== GLT1 – Glutamate synthase 1 [NADH], chloroplastic, Arabidopsis thaliana ==

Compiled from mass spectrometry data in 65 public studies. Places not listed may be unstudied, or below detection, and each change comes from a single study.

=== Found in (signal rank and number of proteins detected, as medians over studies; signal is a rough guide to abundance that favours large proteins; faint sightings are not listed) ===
• cell suspension culture; rank 410 of 4800 (1 study)
• seedling; rank 450 of 4000 (19 studies, middle half 170 to 730)
• leaf epidermis; rank 660 of 3700 (1 study)
• leaf epidermis (Arabidopsis thaliana with Fusarium graminearum); rank 700 of 3600 (1 study)
• seedling (Arabidopsis thaliana with Actinacidiphila cocklensis); rank 630 of 2400 (1 study)
• leaf; rank 690 of 2800 (11 studies, middle half 360 to 880)
• mature pollen; rank 810 of 3700 (1 study)
• embryo; rank 600 of 1900 (1 study)
• whole plant; rank 950 of 4600 (5 studies, 25 to 1800)
• seedling (Arabidopsis thaliana with Actinacidiphila bryophytorum); rank 700 of 2400 (1 study)
• cultured cells; rank 970 of 3500 (3 studies, 44 to 2300)
• shoot; rank 1100 of 4400 (5 studies, 510 to 2200)
• rosette; rank 940 of 3100 (4 studies, 210 to 1700)
• root; rank 1400 of 5700 (6 studies, 550 to 2400)
• seed; rank 1700 of 7800 (1 study)
• dry seed; rank 1600 of 2800 (1 study)

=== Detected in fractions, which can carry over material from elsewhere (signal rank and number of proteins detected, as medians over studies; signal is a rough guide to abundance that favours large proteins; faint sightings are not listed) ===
• cotyledon, soluble fraction; rank 17 of 1800 (1 study)
• hypocotyl, membranes; rank 23 of 910 (1 study)
• hypocotyl, cytosol; rank 69 of 2900 (1 study)
• leaf, ammonium sulfate fraction; rank 56 of 1300 (1 study)
• leaf, chloroplasts; rank 110 of 1400 (1 study)
• inflorescence, nuclei-enriched extract; rank 270 of 3200 (1 study)
• leaf, thylakoid membranes; rank 200 of 1100 (1 study)
• cell suspension culture, soluble fraction; rank 1000 of 6000 (1 study)
• seed, monosomes; rank 1000 of 5900 (1 study)
• seed, polysomes; rank 1300 of 5300 (1 study)
• root, plasma membrane; rank 1400 of 4800 (1 study)

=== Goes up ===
• proUBQ10::sfGFP-MfnG (OMY-producing) vs wild type, in roots of 14-day-old Arabidopsis thaliana seedlings grown on MS Gelzan plates: 2.1× (n=3)
• clpc1 mutant vs wild type, in seedlings of Arabidopsis thaliana Col-0: 3× (n=3)
• gun1-101 clpc1 double mutant (20 days) vs wild type (11 days), in seedlings of Arabidopsis thaliana Col-0: 2.4× (n=3)
• 48 h white light vs 0 h (etiolated), in whole seedlings of Arabidopsis thaliana Col-0 grown 3 days in the dark: 2.2× (n=3)
• 72 h white light vs 0 h (etiolated), in whole seedlings of Arabidopsis thaliana Col-0 grown 3 days in the dark: 2.7× (n=3)
• 96 h white light vs 0 h (etiolated), in whole seedlings of Arabidopsis thaliana Col-0 grown 3 days in the dark: 3.2× (n=3)
• rof1 rof2 double mutant vs wild type, both at 22 °C, in rof1 rof2 double mutant Arabidopsis thaliana seedlings vs wild-type Arabidopsis thaliana seedlings: 2.4× (n=3)
• var1-1 mutant vs wild type, under cold stress at 12 °C, in whole Arabidopsis thaliana plants: 2.2× (n=3)
• 48 h phosphate resupply vs continued phosphate starvation, in shoots of Arabidopsis thaliana seedlings: 2× (n=4)

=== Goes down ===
• imbibed (48 h) vs after-ripened seeds, monosomal fraction, in seeds of Arabidopsis thaliana accession Cvi-0: 2× (n=3)
• carbon starvation vs control with carbon, in Arabidopsis thaliana Col-0 plants: 3.3× (n=4)
• nitrogen starvation vs control with nitrogen, in Arabidopsis thaliana Col-0 plants: 2.5× (n=4)
• carbon starvation vs control with carbon, in atg5 knockout, in Arabidopsis thaliana plants: 5.7× (n=4)
• nitrogen starvation vs control with nitrogen, in atg5 knockout, in Arabidopsis thaliana plants: 3.7× (n=4); this study has 4 more such comparisons

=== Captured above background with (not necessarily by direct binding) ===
• Tic22-TurboID vs no TurboID, Col-0, high light, in streptavidin pull-downs of biotinylated proteins from leaves of Arabidopsis thaliana plants: 12× (n=3)
• Tic22-TurboID vs no TurboID, rbl10 mutant, high light, in streptavidin pull-downs of biotinylated proteins from leaves of Arabidopsis thaliana plants: 17× (n=3)
• GAPCP1-GFP pull-down vs GFP alone, in anti-GFP pull-downs of granule-enriched lysate from Arabidopsis thaliana seedlings grown in liquid culture at room temperature: 6.8× (n=4)
• Turbo-FMT pull-down vs Turbo-YFP pull-down, in streptavidin pull-downs of biotinylated proteins from Arabidopsis thaliana seedlings: 6.7× (n=3)
• AHA-labelled click enrichment vs no-AHA control, in click-enriched newly synthesized proteins from Arabidopsis thaliana seedlings: 2.2× (n=4)